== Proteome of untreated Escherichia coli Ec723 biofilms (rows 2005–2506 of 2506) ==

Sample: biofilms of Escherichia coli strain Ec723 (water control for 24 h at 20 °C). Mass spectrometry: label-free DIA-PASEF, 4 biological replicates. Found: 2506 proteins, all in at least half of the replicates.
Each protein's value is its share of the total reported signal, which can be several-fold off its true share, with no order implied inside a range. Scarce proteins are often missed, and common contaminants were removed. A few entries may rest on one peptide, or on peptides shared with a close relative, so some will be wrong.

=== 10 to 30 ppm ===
  acpH, Acyl carrier protein phosphodiesterase
  ade, Adenine deaminase
  aer, Aerotaxis receptor
  alkB, Alpha-ketoglutarate-dependent dioxygenase AlkB
  amiB, N-acetylmuramoyl-L-alanine amidase AmiB
  amiC, N-acetylmuramoyl-L-alanine amidase AmiC
  amtB, Ammonium transporter AmtB
  anmK, Anhydro-N-acetylmuramic acid kinase
  apbE, FAD:protein FMN transferase
  araA, L-arabinose isomerase
  atoS, Signal transduction histidine-protein kinase AtoS
  basR, Transcriptional regulatory protein BasR
  betB, Betaine aldehyde dehydrogenase
  betI, HTH-type transcriptional regulator BetI
  betT, High-affinity choline transport protein
  bioF, 8-amino-7-oxononanoate synthase
  caiB, L-carnitine CoA-transferase
  caiD, Carnitinyl-CoA dehydratase
  ccmH, Cytochrome c-type biogenesis protein CcmH
  cdh, CDP-diacylglycerol pyrophosphatase
  chbC, PTS system N,N'-diacetylchitobiose-specific EIIC component
  chbG, Chitooligosaccharide deacetylase ChbG
  cobT, Nicotinate-nucleotide--dimethylbenzimidazole phosphoribosyltransferase
  cohE, Prophage repressor CohE
  creB, Transcriptional regulatory protein CreB
  csrD, RNase E specificity factor CsrD
  dauA, C4-dicarboxylic acid transporter DauA
  dcuS, Sensor histidine kinase DcuS
  dgcE, Probable diguanylate cyclase DgcE
  dgcP, Diguanylate cyclase DgcP
  dinD, DNA damage-inducible protein D
  dinG, ATP-dependent DNA helicase DinG
  dinI, DNA damage-inducible protein I
  dmsD, Tat proofreading chaperone DmsD
  dnaT, Replication restart protein DnaT
  dpiA, Transcriptional regulatory protein DpiA
  elyC, Envelope biogenesis factor ElyC
  entA, 2,3-dihydro-2,3-dihydroxybenzoate dehydrogenase
  evgA, DNA-binding transcriptional activator EvgA
  evgS, Sensor protein EvgS
  fdnG, Formate dehydrogenase, nitrate-inducible, major subunit
  fecB, Fe(3+) dicitrate-binding periplasmic protein FecB
  feoA, Fe(2+) transport protein A
  fepC, Ferric enterobactin transport ATP-binding protein FepC
  fes, Iron(III) enterobactin esterase
  fetB, Probable iron export permease protein FetB
  fimC, Chaperone protein FimC
  flgB, Flagellar basal body rod protein FlgB
  flhA, Flagellar biosynthesis protein FlhA
  fliK, Flagellar hook-length control protein
  fliS, Flagellar secretion chaperone FliS
  fryB, PTS system fructose-like EIIB component 1
  fsr, Fosmidomycin resistance protein
  ftsQ, Cell division protein FtsQ
  ftsW, Probable peptidoglycan glycosyltransferase FtsW
  fucI, L-fucose isomerase
  fucU, L-fucose mutarotase
  fxsA, UPF0716 protein FxsA
  gadE, Transcriptional regulator GadE
  gcvR, Glycine cleavage system transcriptional repressor
  gfcD, Uncharacterized lipoprotein GfcD
  glcF, Glycolate oxidase iron-sulfur subunit
  glpE, Thiosulfate sulfurtransferase GlpE
  glrK, Sensor histidine kinase GlrK
  gsiA, Glutathione import ATP-binding protein GsiA
  hcxB, Hydroxycarboxylate dehydrogenase B
  hisQ, Histidine/lysine/arginine/ornithine transport system permease protein HisQ
  hrpB, ATP-dependent RNA helicase HrpB
  hxpA, Hexitol phosphatase A
  hyaE, Hydrogenase-1 operon protein HyaE
  iap, Alkaline phosphatase isozyme conversion protein
  ibpB, Small heat shock protein IbpB
  intB, Putative protein IntB
  kch, Voltage-gated potassium channel Kch
  kefC, Glutathione-regulated potassium-efflux system protein KefC
  kefF, Glutathione-regulated potassium-efflux system ancillary protein KefF
  kgtP, Alpha-ketoglutarate permease
  lacZ, Beta-galactosidase
  leuA, 2-isopropylmalate synthase
  lgt, Phosphatidylglycerol--prolipoprotein diacylglyceryl transferase
  lhgD, L-2-hydroxyglutarate dehydrogenase
  lipB, Octanoyltransferase
  lplT, Lysophospholipid transporter LplT
  lysC, Lysine-sensitive aspartokinase 3
  macA, Macrolide export protein MacA
  macB, Macrolide export ATP-binding/permease protein MacB
  malS, Periplasmic alpha-amylase
  mazE, Antitoxin MazE
  mazF, Endoribonuclease toxin MazF
  mdlB, Multidrug resistance-like ATP-binding protein MdlB
  menE, 2-succinylbenzoate--CoA ligase
  mgsA, Methylglyoxal synthase
  mgtA, Magnesium-transporting ATPase, P-type 1
  mhpR, DNA-binding transcriptional activator MhpR
  mlaE, Intermembrane phospholipid transport system permease protein MlaE
  mnaT, L-amino acid N-acyltransferase MnaT
  mngR, Mannosyl-D-glycerate transport/metabolism system repressor MngR
  mocA, Molybdenum cofactor cytidylyltransferase
  mraY, Phospho-N-acetylmuramoyl-pentapeptide-transferase
  mtgA, Biosynthetic peptidoglycan transglycosylase
  nadA, Quinolinate synthase
  nanK, N-acetylmannosamine kinase
  narV, Respiratory nitrate reductase 2 gamma chain
  narW, Probable nitrate reductase molybdenum cofactor assembly chaperone NarW
  nhaA, Na(+)/H(+) antiporter NhaA
  nhaB, Na(+)/H(+) antiporter NhaB
  nrdE, Ribonucleoside-diphosphate reductase 2 subunit alpha
  nrdG, Anaerobic ribonucleoside-triphosphate reductase-activating protein
  nrfA, Cytochrome c-552
  nudL, Uncharacterized Nudix hydrolase NudL
  otnI, 2-oxo-tetronate isomerase
  paaH, 3-hydroxyadipyl-CoA dehydrogenase
  paaK, Phenylacetate-coenzyme A ligase
  pabA, Aminodeoxychorismate synthase component 2
  paoC, Aldehyde oxidoreductase molybdenum-binding subunit PaoC
  pbpG, D-alanyl-D-alanine endopeptidase
  pdeA, Probable cyclic di-GMP phosphodiesterase PdeA
  perM, Putative permease PerM
  pgrR, HTH-type transcriptional regulator PgrR
  pgsA, CDP-diacylglycerol--glycerol-3-phosphate 3-phosphatidyltransferase
  pheP, Phenylalanine-specific permease
  phoR, Phosphate regulon sensor protein PhoR
  plaP, Low-affinity putrescine importer PlaP
  plsX, Phosphate acyltransferase
  plsY, Probable glycerol-3-phosphate acyltransferase
  pmrD, Signal transduction protein PmrD
  polB, DNA polymerase II
  potH, Putrescine transport system permease protein PotH
  priC, Replication restart protein PriC
  pstC, Phosphate transport system permease protein PstC
  punR, HTH-type transcriptional regulator PunR
  puuA, Gamma-glutamylputrescine synthetase PuuA
  puuC, NADP/NAD-dependent aldehyde dehydrogenase PuuC
  qseB, Transcriptional regulatory protein QseB
  ratB, UPF0125 protein RatB
  rclR, RCS-specific HTH-type transcriptional activator RclR
  recF, DNA replication and repair protein RecF
  recG, ATP-dependent DNA helicase RecG
  recJ, Single-stranded-DNA-specific exonuclease RecJ
  relE, mRNA interferase toxin RelE
  rfaH, Transcription antitermination protein RfaH
  rlhA, 23S rRNA 5-hydroxycytidine C2501 synthase
  rmuC, DNA recombination protein RmuC
  rnt, Ribonuclease T
  rspR, HTH-type transcriptional repressor RspR
  rstB, Sensor protein RstB
  rsxA, Ion-translocating oxidoreductase complex subunit A
  rsxC, Ion-translocating oxidoreductase complex subunit C
  rsxE, Ion-translocating oxidoreductase complex subunit E
  rtcB, RNA-splicing ligase RtcB
  rutR, HTH-type transcriptional regulator RutR
  ruvC, Crossover junction endodeoxyribonuclease RuvC
  sad, Succinate semialdehyde dehydrogenase [NAD(P)+] Sad
  sbcC, Nuclease SbcCD subunit C
  sbmA, Peptide antibiotic transporter SbmA
  sfsA, Sugar fermentation stimulation protein A
  srkA, Stress response kinase A
  srlD, Sorbitol-6-phosphate 2-dehydrogenase
  tapT, tRNA-uridine aminocarboxypropyltransferase
  tauA, Taurine-binding periplasmic protein
  tcdA, tRNA threonylcarbamoyladenosine dehydratase
  tcyN, L-cystine transport system ATP-binding protein TcyN
  tdcB, L-threonine dehydratase catabolic TdcB
  tdcC, Threonine/serine transporter TdcC
  thiQ, Thiamine import ATP-binding protein ThiQ
  thrB, Homoserine kinase
  topB, DNA topoisomerase 3
  trhO, tRNA uridine(34) hydroxylase
  ttdR, HTH-type transcriptional activator TtdR
  tusE, Sulfurtransferase TusE
  ugd, UDP-glucose 6-dehydrogenase
  ulaD, 3-keto-L-gulonate-6-phosphate decarboxylase UlaD
  uspC, Universal stress protein C
  vsr, DNA mismatch endonuclease Vsr
  wecA, Undecaprenyl-phosphate alpha-N-acetylglucosaminyl 1-phosphate transferase
  xerD, Tyrosine recombinase XerD
  xseA, Exodeoxyribonuclease 7 large subunit
  xylA, Xylose isomerase
  xylR, Xylose operon regulatory protein
  yacG, DNA gyrase inhibitor YacG
  yahJ, Uncharacterized protein YahJ
  ybaT, Inner membrane transport protein YbaT
  ybiA, N-glycosidase YbiA
  ybjT, Putative NAD(P)-binding protein YbjT
  ybjX, Uncharacterized protein YbjX
  ycaK, Uncharacterized NAD(P)H oxidoreductase YcaK
  ycaQ, Interstrand DNA cross-link repair glycosylase
  ycfJ, Uncharacterized protein YcfJ
  ycgR, Flagellar brake protein YcgR
  ycgV, Probable autotransporter YcgV
  ychA, UPF0162 protein YchA
  yciW, Uncharacterized protein YciW
  ydbL, Probable chaperone-like protein YdbL
  ydcV, Inner membrane ABC transporter permease protein YdcV
  ydhR, Putative monooxygenase YdhR
  ydjJ, Uncharacterized zinc-type alcohol dehydrogenase-like protein YdjJ
  ydjZ, TVP38/TMEM64 family inner membrane protein YdjZ
  yedE, Probable transporter YedE
  yegR, Uncharacterized protein YegR
  yehX, Glycine betaine uptake system ATP-binding protein YehX
  yeiS, Uncharacterized protein YeiS
  yeiW, UPF0153 protein YeiW
  yejL, UPF0352 protein YejL
  yfgG, Protein YfgG
  yfgJ, Uncharacterized protein YfgJ
  yfhL, Ferredoxin YfhL
  yfiL, Uncharacterized protein YfiL
  ygiD, 4,5-DOPA dioxygenase extradiol
  yhfK, Uncharacterized protein YhfK
  yhfZ, Uncharacterized protein YhfZ
  yhjD, Inner membrane protein YhjD
  yiaC, Peptidyl-lysine N-acetyltransferase YiaC
  yiaJ, DNA-binding transcriptional repressor YiaJ
  yibQ, Uncharacterized protein YibQ
  yieK, Uncharacterized protein YieK
  yigZ, IMPACT family member YigZ
  yjhI, Uncharacterized HTH-type transcriptional regulator YjhI
  ykgA, Putative HTH-type transcriptional regulator YkgA
  ymgD, Uncharacterized protein YmgD
  ymjA, Uncharacterized protein YmjA
  yneJ, Uncharacterized HTH-type transcriptional regulator YneJ
  ynfB, UPF0482 protein YnfB
  ynfL, Uncharacterized HTH-type transcriptional regulator YnfL
  ynjD, Uncharacterized ABC transporter ATP-binding protein YnjD
  yoaE, UPF0053 inner membrane protein YoaE
  ypdB, Transcriptional regulatory protein YpdB
  ypeB, Uncharacterized protein YpeB
  yqhC, HTH-type transcriptional regulator YqhC
  yqiA, Esterase YqiA
  yraR, Putative NAD(P)-binding protein YraR
  ytfE, Iron-sulfur cluster repair protein YtfE
  ytfR, Galactofuranose transporter ATP-binding protein YtfR
  zinT, Metal-binding protein ZinT

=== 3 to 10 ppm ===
  acpS, Holo-[acyl-carrier-protein] synthase
  acrR, HTH-type transcriptional regulator AcrR
  agaV, N-acetylgalactosamine-specific phosphotransferase enzyme IIB component 2
  allB, Allantoinase
  amiD, N-acetylmuramoyl-L-alanine amidase AmiD
  ampE, Protein AmpE
  argI, Ornithine carbamoyltransferase subunit I
  arnD, Probable 4-deoxy-4-formamido-L-arabinose-phosphoundecaprenol deformylase ArnD
  aroP, Aromatic amino acid transport protein AroP
  arsC, Arsenate reductase
  ascG, HTH-type transcriptional regulator AscG
  atpC, ATP synthase epsilon chain
  barA, Signal transduction histidine-protein kinase BarA
  ccmF, Cytochrome c-type biogenesis protein CcmF
  ccp, Cytochrome c peroxidase Ccp
  chbF, 6-phospho-beta-glucosidase
  citT, Citrate/succinate antiporter
  clpP, ATP-dependent Clp protease proteolytic subunit
  clsC, Cardiolipin synthase C
  coaE, Dephospho-CoA kinase
  cpxP, Periplasmic protein CpxP
  crfC, Clamp-binding protein CrfC
  cusB, Cation efflux system protein CusB
  cusS, Sensor histidine kinase CusS
  cutA, Divalent-cation tolerance protein CutA
  cybB, Superoxide oxidase CybB
  cynR, HTH-type transcriptional regulator CynR
  cysZ, Sulfate transporter CysZ
  dcuB, Anaerobic C4-dicarboxylate transporter DcuB
  ddpD, Probable D,D-dipeptide transport ATP-binding protein DdpD
  ddpF, Probable D,D-dipeptide transport ATP-binding protein DdpF
  dgoR, Galactonate operon transcriptional repressor
  diaA, DnaA initiator-associating protein DiaA
  dmlR, HTH-type transcriptional regulator DmlR
  dsbD, Thiol:disulfide interchange protein DsbD
  dusB, tRNA-dihydrouridine synthase B
  emrB, Multidrug export protein EmrB
  entE, Enterobactin synthase component E
  entH, Proofreading thioesterase EntH
  exuT, Hexuronate transporter
  fdhD, Sulfur carrier protein FdhD
  fdoI, Formate dehydrogenase, cytochrome b556(fdo) subunit
  fecE, Fe(3+) dicitrate transport ATP-binding protein FecE
  fhuD, Iron(3+)-hydroxamate-binding protein FhuD
  flgC, Flagellar basal-body rod protein FlgC
  flgF, Flagellar basal-body rod protein FlgF
  fliF, Flagellar M-ring protein
  folB, Dihydroneopterin aldolase
  ftnB, Bacterial non-heme ferritin-like protein
  ftsB, Cell division protein FtsB
  ftsL, Cell division protein FtsL
  garK, Glycerate 2-kinase
  gatR, Putative galactitol utilization operon repressor
  gatZ, D-tagatose-1,6-bisphosphate aldolase subunit GatZ
  gcl, Glyoxylate carboligase
  gltS, Sodium/glutamate symporter
  glxR, 2-hydroxy-3-oxopropionate reductase
  gntK, Thermoresistant gluconokinase
  gsiC, Glutathione transport system permease protein GsiC
  gudP, Probable galactarate/D-glucarate transporter GudP
  hcaT, Probable 3-phenylpropionic acid transporter
  hiuH, 5-hydroxyisourate hydrolase
  holB, DNA polymerase III subunit delta'
  hspQ, Heat shock protein HspQ
  hyaC, Probable Ni/Fe-hydrogenase 1 B-type cytochrome subunit
  hyaF, Hydrogenase-1 operon protein HyaF
  hycC, Formate hydrogenlyase subunit 3
  hycD, Formate hydrogenlyase subunit 4
  hyi, Hydroxypyruvate isomerase
  hypF, Carbamoyltransferase HypF
  idnO, 5-keto-D-gluconate 5-reductase
  ilvB, Acetolactate synthase isozyme 1 large subunit
  inaA, Protein InaA
  insL1/insL2/insL3, Putative transposase InsL for insertion sequence element IS186A
  iraP, Anti-adapter protein IraP
  kdpD, Sensor protein KdpD
  lapA, Lipopolysaccharide assembly protein A
  lhr, Lhr helicase/uracil glycosylase
  livF, High-affinity branched-chain amino acid transport ATP-binding protein LivF
  livG, High-affinity branched-chain amino acid transport ATP-binding protein LivG
  lpxK, Tetraacyldisaccharide 4'-kinase
  lsrA, Autoinducer 2 import ATP-binding protein LsrA
  lysP, Lysine-specific permease LysP
  maa, Maltose O-acetyltransferase
  malG, Maltose/maltodextrin transport system permease protein MalG
  malX, PTS system maltose-specific EIICB component
  malZ, Maltodextrin glucosidase
  marR, Multiple antibiotic resistance protein MarR
  mdtB, Multidrug resistance protein MdtB
  melB, Melibiose permease
  melR, Melibiose operon regulatory protein
  menA, 1,4-dihydroxy-2-naphthoate octaprenyltransferase
  menF, Isochorismate synthase MenF
  mepK, Peptidoglycan L,D-endopeptidase MepK
  metI, D-methionine transport system permease protein MetI
  mhpC, 2-hydroxy-6-oxononadienedioate/2-hydroxy-6-oxononatrienedioate hydrolase
  mntR, Transcriptional regulator MntR
  mntS, Small protein MntS
  mqsA, Antitoxin MqsA
  mscM, Miniconductance mechanosensitive channel MscM
  narJ, Nitrate reductase molybdenum cofactor assembly chaperone NarJ
  nei, Endonuclease 8
  nfo, Endonuclease 4
  nfrB, Bacteriophage adsorption protein B
  nudG, CTP pyrophosphohydrolase
  ompT, Protease 7
  otnC, 3-oxo-tetronate 4-phosphate decarboxylase
  otnK, 3-oxo-tetronate kinase
  paaJ, 3-oxoadipyl-CoA/3-oxo-5,6-dehydrosuberyl-CoA thiolase
  panZ, PanD regulatory factor
  pdeC, Probable cyclic di-GMP phosphodiesterase PdeC
  pdeR, Cyclic di-GMP phosphodiesterase PdeR
  pgpB, Phosphatidylglycerophosphatase B
  phnP, Phosphoribosyl 1,2-cyclic phosphate phosphodiesterase
  pldB, Lysophospholipase L2
  pliG, Inhibitor of g-type lysozyme
  potB, Spermidine/putrescine transport system permease protein PotB
  proY, Proline-specific permease ProY
  prpR, Propionate catabolism operon regulatory protein
  psuG, Pseudouridine-5'-phosphate glycosidase
  puuE, 4-aminobutyrate aminotransferase PuuE
  qseC, Sensor protein QseC
  radD, Putative DNA repair helicase RadD
  rbbA, Ribosome-associated ATPase
  rbsC, Ribose import permease protein RbsC
  rcdA, HTH-type transcriptional regulator RcdA
  rcnR, Transcriptional repressor RcnR
  recO, DNA repair protein RecO
  relB, Antitoxin RelB
  rhmA, 2-keto-3-deoxy-L-rhamnonate aldolase
  rimK, Ribosomal protein bS6--L-glutamate ligase
  rlmC, 23S rRNA (uracil(747)-C(5))-methyltransferase RlmC
  rnhA, Ribonuclease HI
  rppH, RNA pyrophosphohydrolase
  rsxB, Ion-translocating oxidoreductase complex subunit B
  sdhC, Succinate dehydrogenase cytochrome b556 subunit
  smg, Protein Smg
  ssnA, Putative aminohydrolase SsnA
  ssuD, Alkanesulfonate monooxygenase
  stpA, DNA-binding protein StpA
  tadA, tRNA-specific adenosine deaminase
  tdcD, Propionate kinase
  thpR, RNA 2',3'-cyclic phosphodiesterase
  tusB, Protein TusB
  tusD, Sulfurtransferase TusD
  ubiA, 4-hydroxybenzoate octaprenyltransferase
  ubiJ, Ubiquinone biosynthesis accessory factor UbiJ
  ubiU, Ubiquinone biosynthesis protein UbiU
  ubiX, Flavin prenyltransferase UbiX
  uhpT, Hexose-6-phosphate:phosphate antiporter
  ulaG, Probable L-ascorbate-6-phosphate lactonase UlaG
  ulaR, HTH-type transcriptional regulator UlaR
  uspB, Universal stress protein B
  uspD, Universal stress protein D
  ybaE, Uncharacterized protein YbaE
  ybaY, Uncharacterized lipoprotein YbaY
  ybcL, UPF0098 protein YbcL
  ybhA, Pyridoxal phosphate phosphatase YbhA
  ybhL, Inner membrane protein YbhL
  ybhR, Probable multidrug ABC transporter permease YbhR
  ybiO, Moderate conductance mechanosensitive channel YbiO
  ycaM, Inner membrane transporter YcaM
  yccX, Acylphosphatase
  ychO, Uncharacterized protein YchO
  yciB, Inner membrane-spanning protein YciB
  ydbH, Probable phospholipid transport protein YdbH
  ydeN, Uncharacterized sulfatase YdeN
  ydjI, Uncharacterized protein YdjI
  yebQ, Uncharacterized transporter YebQ
  yecE, UPF0759 protein YecE
  yeeA, Inner membrane protein YeeA
  yegD, Uncharacterized chaperone protein YegD
  yegU, Uncharacterized protein YegU
  yehR, Uncharacterized lipoprotein YehR
  yeiI, Uncharacterized sugar kinase YeiI
  yejB, Inner membrane ABC transporter permease protein YejB
  yfdC, Inner membrane protein YfdC
  yfeC, Uncharacterized protein YfeC
  yfhH, Uncharacterized HTH-type transcriptional regulator YfhH
  ygaP, Thiosulfate sulfurtransferase YgaP
  ygaZ, Inner membrane protein YgaZ
  ygcE, Uncharacterized sugar kinase YgcE
  ygcP, Uncharacterized protein YgcP
  ygjP, UTP pyrophosphatase
  yhdX, Putative amino-acid ABC transporter permease protein YhdX
  yheT, Putative esterase YheT
  yhgE, Uncharacterized protein YhgE
  yhjC, Uncharacterized HTH-type transcriptional regulator YhjC
  yidE, Putative transport protein YidE
  yieE, Uncharacterized protein YieE
  yigA, Uncharacterized protein YigA
  yihD, Protein YihD
  yihQ, Sulfoquinovosidase
  yihU, 3-sulfolactaldehyde reductase
  yjbB, Putative inorganic phosphate export protein YjbB
  yjjG, Pyrimidine 5'-nucleotidase YjjG
  ykgG, Uncharacterized protein YkgG
  ykgM, Large ribosomal subunit protein bL31B
  yneG, Uncharacterized protein YneG
  yniB, Uncharacterized protein YniB
  yobD, UPF0266 membrane protein YobD
  yobH, Uncharacterized protein YobH
  yohC, Inner membrane protein YohC
  yohD, Inner membrane protein YohD
  ypdC, Uncharacterized HTH-type transcriptional regulator YpdC
  ypfG, Uncharacterized protein YpfG
  yphA, Inner membrane protein YphA
  yphF, ABC transporter periplasmic-binding protein YphF
  yqeG, Inner membrane transport protein YqeG
  yqiB, Uncharacterized protein YqiB
  yraQ, UPF0718 protein YraQ
  zapB, Cell division protein ZapB
  zapC, Cell division protein ZapC

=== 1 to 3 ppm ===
  aegA, Putative oxidoreductase AegA
  allC, Allantoate amidohydrolase
  ampG, Anhydromuropeptide permease
  ariR, Probable two-component-system connector protein AriR
  baeS, Signal transduction histidine-protein kinase BaeS
  bolA, DNA-binding transcriptional regulator BolA
  btsS, Sensor histidine kinase BtsS
  caiF, Transcriptional activatory protein CaiF
  dlgD, 2,3-diketo-L-gulonate reductase
  fdnH, Formate dehydrogenase, nitrate-inducible, iron-sulfur subunit
  fsaB, Fructose-6-phosphate aldolase 2
  gabP, Gamma-aminobutyric acid permease
  gcvH, Glycine cleavage system H protein
  gfcB, Uncharacterized lipoprotein GfcB
  grxA, Glutaredoxin 1
  guaD, Guanine deaminase
  gudX, Glucarate dehydratase-related protein
  hybB, Probable Ni/Fe-hydrogenase 2 b-type cytochrome subunit
  mdfA, Multidrug transporter MdfA
  mdtG, Multidrug resistance protein MdtG
  metAS, Homoserine O-succinyltransferase
  mtr, Tryptophan-specific transport protein
  napG, Ferredoxin-type protein NapG
  panF, Sodium/pantothenate symporter
  pbpC, Penicillin-binding protein 1C
  pflD, Probable dehydratase PflD
  rsmJ, Ribosomal RNA small subunit methyltransferase J
  setB, Sugar efflux transporter B
  sgcX, Putative aminopeptidase SgcX
  sgrR, HTH-type transcriptional regulator SgrR
  soxR, Redox-sensitive transcriptional activator SoxR
  viaA, Regulatory protein ViaA
  yafO, mRNA interferase toxin YafO
  yajR, Inner membrane transport protein YajR
  ybbY, Putative purine permease YbbY
  yccM, Putative electron transport protein YccM
  yggC, Uncharacterized protein YggC
  yhdY, Inner membrane amino-acid ABC transporter permease protein YhdY
  yidD, Putative membrane protein insertion efficiency factor
  yjbQ, UPF0047 protein YjbQ
  yjcZ, Uncharacterized protein YjcZ
  yjjP, Probable succinate transporter subunit YjjP
  ynfM, Inner membrane transport protein YnfM
  ynfN, Uncharacterized protein YnfN
  ypdA, Sensor histidine kinase YpdA
  yqhG, Uncharacterized protein YqhG
  yqjA, Inner membrane protein YqjA

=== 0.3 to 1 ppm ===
  cho, Excinuclease cho
  cobS, Adenosylcobinamide-GDP ribazoletransferase
  dsbE, Thiol:disulfide interchange protein DsbE
  lsrD, Autoinducer 2 import system permease protein LsrD
  potC, Spermidine/putrescine transport system permease protein PotC
  rhtA, Threonine/homoserine exporter RhtA
  yfiC, tRNA1(Val) (adenine(37)-N6)-methyltransferase
  yphC, Uncharacterized zinc-type alcohol dehydrogenase-like protein YphC
  ytjB, Probable inner membrane protein Smp